DUF5723 domain-containing protein (BT_3413), Bacteroides thetaiotaomicron [Q8A292]

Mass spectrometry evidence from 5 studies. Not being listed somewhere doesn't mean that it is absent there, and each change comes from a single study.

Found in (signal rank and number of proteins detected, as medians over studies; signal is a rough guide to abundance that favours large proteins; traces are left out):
* cultured cells [no. 1300 of 2000 (3 studies, 770 to 1300)]

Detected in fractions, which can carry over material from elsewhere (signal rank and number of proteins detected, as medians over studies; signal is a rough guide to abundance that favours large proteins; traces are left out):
* cultured cells, outer membrane vesicles [no. 16 of 760 (1 study)]
* cultured cells, membranes [no. 160 of 3200 (1 study)]

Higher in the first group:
* ppGpp0 in rokA deletion vs rokA deletion alone — whole cells of Bacteroides thetaiotaomicron VPI-5482 — 2× (n=5)

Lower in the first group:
* glucose-6-phosphate dehydrogenase (BT1221) deletion vs wild type — outer membrane vesicles from cultures of Bacteroides thetaiotaomicron VPI-5482 — 6.5× (n=5)
* BT1221 (G6PDH) deletion vs wild type — whole cells of Bacteroides thetaiotaomicron VPI-5482 — 8.8× (n=6)
* rokA (glucokinase) deletion vs wild type — whole cells of Bacteroides thetaiotaomicron VPI-5482 — 5.7× (n=5)
* rokA deletion in ppGpp0 background vs ppGpp0 alone — whole cells of Bacteroides thetaiotaomicron VPI-5482 — 3.3× (n=6)